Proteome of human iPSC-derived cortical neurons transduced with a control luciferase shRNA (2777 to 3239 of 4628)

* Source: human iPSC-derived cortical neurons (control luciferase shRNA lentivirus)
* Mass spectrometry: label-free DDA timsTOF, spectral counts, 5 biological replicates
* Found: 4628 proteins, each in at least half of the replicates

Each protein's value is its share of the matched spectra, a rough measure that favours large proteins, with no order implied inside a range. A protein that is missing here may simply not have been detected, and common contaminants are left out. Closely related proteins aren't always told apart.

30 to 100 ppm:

| Gene name | Accession |
| --- | --- |
| AAMP | Q13685 |
| AARS2 | Q5JTZ9 |
| ABCC4 | O15439 |
| ABHD6 | Q9BV23 |
| ACTN2 | P35609 |
| ADAM10 | O14672 |
| ADARB1 | P78563 |
| ADCY6 | O43306 |
| ADGRL3 | Q9HAR2 |
| ADPGK | Q9BRR6 |
| AGAP2 | Q99490 |
| AHNAK2 | Q8IVF2 |
| AKAP8 | O43823 |
| AKR7A2 | O43488 |
| ALAD | P13716 |
| ALDH16A1 | Q8IZ83 |
| ALG1 | Q9BT22 |
| ALS2 | Q96Q42 |
| AMER2 | Q8N7J2 |
| ANXA4 | P09525 |
| AP3S1 | Q92572 |
| APBA2 | Q99767 |
| APOO | Q9BUR5 |
| ARHGAP5 | Q13017 |
| ARHGEF9 | O43307 |
| ARIH1 | Q9Y4X5 |
| ARIH2 | O95376 |
| ARL6 | Q9H0F7 |
| ARMC10 | Q8N2F6 |
| ARMC8 | Q8IUR7 |
| ARMCX3 | Q9UH62 |
| ARPC5 | O15511 |
| ARSB | P15848 |
| ASL | P04424 |
| ASPH | Q12797 |
| ASPSCR1 | Q9BZE9 |
| ASRGL1 | Q7L266 |
| ATG3 | Q9NT62 |
| ATG7 | O95352 |
| ATP1A2 | P50993 |
| ATP5MG | O75964 |
| ATP5MK | Q96IX5 |
| ATP6V1G1 | O75348 |
| B3GAT3 | O94766 |
| B4GALNT1 | Q00973 |
| BACE1 | P56817 |
| BAG1 | Q99933 |
| BICD1 | Q96G01 |
| BNIP1 | Q12981 |
| BOD1L1 | Q8NFC6 |
| BTF3 | P20290 |
| C11orf68 | Q9H3H3 |
| C2CD4C | Q8TF44 |
| CAPNS1 | P04632 |
| CARHSP1 | Q9Y2V2 |
| CASP3 | P42574 |
| CCDC134 | Q9H6E4 |
| CCDC177 | Q9NQR7 |
| CCDC43 | Q96MW1 |
| CCDC50 | Q8IVM0 |
| CCDC51 | Q96ER9 |
| CCDC93 | Q567U6 |
| CD63 | P08962 |
| CDIPT | O14735 |
| CDK14 | O94921 |
| CDK5RAP3 | Q96JB5 |
| CDKN2AIP | Q9NXV6 |
| CERT1 | Q9Y5P4 |
| CETN2 | P41208 |
| CFDP1 | Q9UEE9 |
| CHML | P26374 |
| CIAO1 | O76071 |
| CLCC1 | Q96S66 |
| CLDND1 | Q9NY35 |
| CLEC16A | Q2KHT3 |
| CLIC4 | Q9Y696 |
| CLPTM1L | Q96KA5 |
| CLTB | P09497 |
| CLU | P10909 |
| CNTFR | P26992 |
| CNTN2 | Q02246 |
| CNTN5 | O94779 |
| COG2 | Q14746 |
| COMT | P21964 |
| COX5A | P20674 |
| COX5B | P10606 |
| CPOX | P36551 |
| CREB1 | P16220 |
| CREB5 | Q02930 |
| CSNK1A1 | P48729 |
| CSNK1G1 | Q9HCP0 |
| CSNK1G3 | Q9Y6M4 |
| CSTF1 | Q05048 |
| CWC27 | Q6UX04 |
| CYP4X1 | Q8N118 |
| D2HGDH | Q8N465 |
| DAGLB | Q8NCG7 |
| DBT | P11182 |
| DCK | P27707 |
| DDC | P20711 |
| DDX20 | Q9UHI6 |
| DDX39A | O00148 |
| DDX3Y | O15523 |
| DERL1 | Q9BUN8 |
| DERL2 | Q9GZP9 |
| DHX38 | Q92620 |
| DIABLO | Q9NR28 |
| DISP2 | A7MBM2 |
| DNAJC19 | Q96DA6 |
| DNER | Q8NFT8 |
| DNMT3A | Q9Y6K1 |
| DNPH1 | O43598 |
| DPY19L3 | Q6ZPD9 |
| DRG1 | Q9Y295 |
| DSP | P15924 |
| DTX3 | Q8N9I9 |
| DUS2 | Q9NX74 |
| DVL1 | O14640 |
| DYNLL1 | P63167 |
| EDF1 | O60869 |
| EGLN1 | Q9GZT9 |
| EHD4 | Q9H223 |
| EIF4ENIF1 | Q9NRA8 |
| ELAPOR1 | Q6UXG2 |
| ELAPOR2 | A8MWY0 |
| EMC8 | O43402 |
| ENO3 | P13929 |
| EPHB3 | P54753 |
| ERAP1 | Q9NZ08 |
| ERGIC3 | Q9Y282 |
| ETHE1 | O95571 |
| FAM20B | O75063 |
| FAM3C | Q92520 |
| FAM91A1 | Q658Y4 |
| FAR1 | Q8WVX9 |
| FASTKD5 | Q7L8L6 |
| FBXL18 | Q96ME1 |
| FBXO44 | Q9H4M3 |
| FGD1 | P98174 |
| FIG4 | Q92562 |
| FIP1L1 | Q6UN15 |
| FKBP15 | Q5T1M5 |
| FLVCR1 | Q9Y5Y0 |
| FTH1 | P02794 |
| FUBP3 | Q96I24 |
| GABRA5 | P31644 |
| GABRB2 | P47870 |
| GADD45GIP1 | Q8TAE8 |
| GALK1 | P51570 |
| GALNT13 | Q8IUC8 |
| GATD1 | Q8NB37 |
| GDPD5 | Q8WTR4 |
| GEMIN4 | P57678 |
| GNAL | P38405 |
| GNG2 | P59768 |
| GNPDA2 | Q8TDQ7 |
| GOLGA4 | Q13439 |
| GPAT4 | Q86UL3 |
| GPR158 | Q5T848 |
| GRM7 | Q14831 |
| GSTA4 | O15217 |
| GTF2B | Q00403 |
| GTF3C1 | Q12789 |
| GTPBP4 | Q9BZE4 |
| HCCS | P53701 |
| HDHD5 | Q9BXW7 |
| HECW2 | Q9P2P5 |
| HERC2 | O95714 |
| HIF1AN | Q9NWT6 |
| HINT3 | Q9NQE9 |
| HMGN5 | P82970 |
| HSD17B2 | P37059 |
| HTATSF1 | O43719 |
| HTRA2 | O43464 |
| ICA1 | Q05084 |
| IFIT5 | Q13325 |
| IFT27 | Q9BW83 |
| INPP4B | O15327 |
| IP6K1 | Q92551 |
| IQGAP1 | P46940 |
| IQSEC3 | Q9UPP2 |
| IST1 | P53990 |
| IWS1 | Q96ST2 |
| JAKMIP1 | Q96N16 |
| JPT1 | Q9UK76 |
| KLHDC8B | Q8IXV7 |
| LDAH | Q9H6V9 |
| LEMD3 | Q9Y2U8 |
| LGALS3BP | Q08380 |
| LIMA1 | Q9UHB6 |
| LIPA | P38571 |
| LMAN2L | Q9H0V9 |
| LMBRD2 | Q68DH5 |
| LMF1 | Q96S06 |
| LMTK3 | Q96Q04 |
| LNPEP | Q9UIQ6 |
| LPGAT1 | Q92604 |
| LRRC57 | Q8N9N7 |
| LSM3 | P62310 |
| LSM8 | O95777 |
| LY6H | O94772 |
| LZTFL1 | Q9NQ48 |
| MAGED4 | Q96JG8 |
| MAGI3 | Q5TCQ9 |
| MAN2B2 | Q9Y2E5 |
| MANF | P55145 |
| MAP3K7 | O43318 |
| MARCHF5 | Q9NX47 |
| MCAT | Q8IVS2 |
| METTL3 | Q86U44 |
| MIA2 | Q96PC5 |
| MIF | P14174 |
| MIOS | Q9NXC5 |
| MLF2 | Q15773 |
| MORF4L1 | Q9UBU8 |
| MOV10 | Q9HCE1 |
| MPI | P34949 |
| MPPED2 | Q15777 |
| MRPL11 | Q9Y3B7 |
| MRPL19 | P49406 |
| MRPL4 | Q9BYD3 |
| MRPL47 | Q9HD33 |
| MRPL58 | Q14197 |
| MRPL9 | Q9BYD2 |
| MRPS22 | P82650 |
| MSMO1 | Q15800 |
| MT-CYB | P00156 |
| MT-ND2 | P03891 |
| MTMR6 | Q9Y217 |
| MTX1 | Q13505 |
| MYADM | Q96S97 |
| MYL6 | P60660 |
| MYO1C | O00159 |
| NAGLU | P54802 |
| NAT10 | Q9H0A0 |
| NCBP3 | Q53F19 |
| NDRG1 | Q92597 |
| NELFB | Q8WX92 |
| NID1 | P14543 |
| NMT2 | O60551 |
| NSD3 | Q9BZ95 |
| NT5C | Q8TCD5 |
| NUBP1 | P53384 |
| NUCKS1 | Q9H1E3 |
| NUDT21 | O43809 |
| NUDT9 | Q9BW91 |
| NUMBL | Q9Y6R0 |
| OCIAD1 | Q9NX40 |
| OLFM1 | Q99784 |
| OSBPL5 | Q9H0X9 |
| OSBPL6 | Q9BZF3 |
| OSBPL9 | Q96SU4 |
| OSCP1 | Q8WVF1 |
| OXSM | Q9NWU1 |
| P4HA1 | P13674 |
| PACC1 | Q9H813 |
| PAFAH1B2 | P68402 |
| PAIP1 | Q9H074 |
| PALS2 | Q9NZW5 |
| PANK2 | Q9BZ23 |
| PARS2 | Q7L3T8 |
| PARVA | Q9NVD7 |
| PBDC1 | Q9BVG4 |
| PBRM1 | Q86U86 |
| PBX1 | P40424 |
| PBXIP1 | Q96AQ6 |
| PCBD1 | P61457 |
| PCM1 | Q15154 |
| PCNA | P12004 |
| PCSK2 | P16519 |
| PDCD10 | Q9BUL8 |
| PDE1C | Q14123 |
| PDK3 | Q15120 |
| PFDN2 | Q9UHV9 |
| PGLS | O95336 |
| PHACTR4 | Q8IZ21 |
| PHF5A | Q7RTV0 |
| PHPT1 | Q9NRX4 |
| PIKFYVE | Q9Y2I7 |
| PIN4 | Q9Y237 |
| PLA2G15 | Q8NCC3 |
| PLCD1 | P51178 |
| PLGRKT | Q9HBL7 |
| PLPPR1 | Q8TBJ4 |
| PNKP | Q96T60 |
| PNN | Q9H307 |
| POFUT1 | Q9H488 |
| POLB | P06746 |
| POLDIP2 | Q9Y2S7 |
| POMGNT2 | Q8NAT1 |
| PON2 | Q15165 |
| PPA2 | Q9H2U2 |
| PPIF | P30405 |
| PPM1L | Q5SGD2 |
| PPP1CC | P36873 |
| PPP4R3A | Q6IN85 |
| PRKAG1 | P54619 |
| PRKAG2 | Q9UGJ0 |
| PRMT2 | P55345 |
| PRRC2A | P48634 |
| PSMD8 | P48556 |
| PTEN | P60484 |
| PTGIS | Q16647 |
| PTPRN2 | Q92932 |
| PVR | P15151 |
| PXN | P49023 |
| RAB33B | Q9H082 |
| RAB3IP | Q96QF0 |
| RANBP1 | P43487 |
| RAP2C | Q9Y3L5 |
| RBBP7 | Q16576 |
| RBKS | Q9H477 |
| RBM17 | Q96I25 |
| RBMXL1 | Q96E39 |
| RCC2 | Q9P258 |
| RELN | P78509 |
| RET | P07949 |
| RETREG2 | Q8NC44 |
| RETREG3 | Q86VR2 |
| RGMA | Q96B86 |
| RHOT2 | Q8IXI1 |
| RIDA | P52758 |
| RINT1 | Q6NUQ1 |
| RIPOR1 | Q6ZS17 |
| RNF123 | Q5XPI4 |
| RNPS1 | Q15287 |
| RP2 | O75695 |
| RPAP1 | Q9BWH6 |
| RPL27A | P46776 |
| RPL34 | P49207 |
| RPS12 | P25398 |
| RPS21 | P63220 |
| RPS23 | P62266 |
| RPS28 | P62857 |
| RRAGB | Q5VZM2 |
| RRM1 | P23921 |
| RSPRY1 | Q96DX4 |
| S100A9 | P06702 |
| SAR1B | Q9Y6B6 |
| SCD5 | Q86SK9 |
| SCFD2 | Q8WU76 |
| SDF2 | Q99470 |
| SEC11C | Q9BY50 |
| SEMA6A | Q9H2E6 |
| SEMA6D | Q8NFY4 |
| SETD3 | Q86TU7 |
| SETMAR | Q53H47 |
| SH3BGRL2 | Q9UJC5 |
| SIK3 | Q9Y2K2 |
| SKP1 | P63208 |
| SLC1A1 | P43005 |
| SLC22A17 | Q8WUG5 |
| SLC25A25 | Q6KCM7 |
| SLC25A44 | Q96H78 |
| SLC27A2 | O14975 |
| SLC27A3 | Q5K4L6 |
| SLC29A1 | Q99808 |
| SLC35F1 | Q5T1Q4 |
| SLC38A2 | Q96QD8 |
| SLC39A6 | Q13433 |
| SLC7A1 | P30825 |
| SLC7A3 | Q8WY07 |
| SLIT2 | O94813 |
| SMAP2 | Q8WU79 |
| SMARCA1 | P28370 |
| SMARCAD1 | Q9H4L7 |
| SMARCD1 | Q96GM5 |
| SMG1 | Q96Q15 |
| SMPD3 | Q9NY59 |
| SNRNP27 | Q8WVK2 |
| SNRNP40 | Q96DI7 |
| SNX5 | Q9Y5X3 |
| SORBS2 | O94875 |
| SORCS2 | Q96PQ0 |
| SPATA20 | Q8TB22 |
| SPG21 | Q9NZD8 |
| SPNS1 | Q9H2V7 |
| SPOCK3 | Q9BQ16 |
| SPRY4 | Q9C004 |
| SPRYD7 | Q5W111 |
| SPTLC2 | O15270 |
| SRPK1 | Q96SB4 |
| SRSF6 | Q13247 |
| SRSF9 | Q13242 |
| SSR1 | P43307 |
| SSR3 | Q9UNL2 |
| STAM2 | O75886 |
| STAT3 | P40763 |
| STK11 | Q15831 |
| STK39 | Q9UEW8 |
| STX8 | Q9UNK0 |
| SULF2 | Q8IWU5 |
| SUMO1 | P63165 |
| SUPV3L1 | Q8IYB8 |
| SURF1 | Q15526 |
| SYMPK | Q92797 |
| SYNE2 | Q8WXH0 |
| SYNGR1 | O43759 |
| TACC1 | O75410 |
| TBC1D23 | Q9NUY8 |
| TBCE | Q15813 |
| TBL2 | Q9Y4P3 |
| TECPR1 | Q7Z6L1 |
| TECPR2 | O15040 |
| TENM1 | Q9UKZ4 |
| TERF2 | Q15554 |
| TEX10 | Q9NXF1 |
| TGFBRAP1 | Q8WUH2 |
| THOC1 | Q96FV9 |
| THOC2 | Q8NI27 |
| TLE1 | Q04724 |
| TMEM120A | Q9BXJ8 |
| TMEM14C | Q9P0S9 |
| TMEM19 | Q96HH6 |
| TMEM192 | Q8IY95 |
| TMEM222 | Q9H0R3 |
| TMEM245 | Q9H330 |
| TMEM63B | Q5T3F8 |
| TOLLIP | Q9H0E2 |
| TOMM34 | Q15785 |
| TPD52L1 | Q16890 |
| TPMT | P51580 |
| TPRG1L | Q5T0D9 |
| TRAF3 | Q13114 |
| TRAPPC11 | Q7Z392 |
| TRAPPC6B | Q86SZ2 |
| TRAPPC8 | Q9Y2L5 |
| TRUB1 | Q8WWH5 |
| TUB | P50607 |
| TUBA4A | P68366 |
| TUBG2 | Q9NRH3 |
| TUBGCP2 | Q9BSJ2 |
| TXNDC9 | O14530 |
| U2AF1 | Q01081 |
| UAP1 | Q16222 |
| UBASH3B | Q8TF42 |
| UBE2E1 | P51965 |
| UBE2J1 | Q9Y385 |
| UBE2K | P61086 |
| UBR3 | Q6ZT12 |
| UBTF | P17480 |
| UBXN4 | Q92575 |
| UFSP2 | Q9NUQ7 |
| UGDH | O60701 |
| UQCRQ | O14949 |
| VAMP1 | P23763 |
| VAMP4 | O75379 |
| VTA1 | Q9NP79 |
| WASH3P | C4AMC7 |
| WASL | O00401 |
| WBP2 | Q969T9 |
| WDR26 | Q9H7D7 |
| WDR45B | Q5MNZ6 |
| WNK1 | Q9H4A3 |
| WWP2 | O00308 |
| XAB2 | Q9HCS7 |
| YES1 | P07947 |
| YIF1B | Q5BJH7 |
| YIPF3 | Q9GZM5 |
| YIPF5 | Q969M3 |
| ZC3H7B | Q9UGR2 |
| ZMYM3 | Q14202 |
| ZZEF1 | O43149 |